**Cer with a 21:0 acyl chain**

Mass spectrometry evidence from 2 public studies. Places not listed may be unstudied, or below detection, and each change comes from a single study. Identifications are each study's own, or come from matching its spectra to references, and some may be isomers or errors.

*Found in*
epididymal adipose tissue (Mus musculus): 1 study
cerebral cortex (Mus musculus): 1 study
liver (Mus musculus): 1 study
skeletal muscle (Mus musculus): 1 study

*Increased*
femoral muscle of male C57BL/6J mice; aged (112 weeks) vs young (8 weeks): 1.7× (n=5)

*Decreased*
liver of male C57BL/6J mice; aged (112 weeks) vs young (8 weeks): 2× (n=5)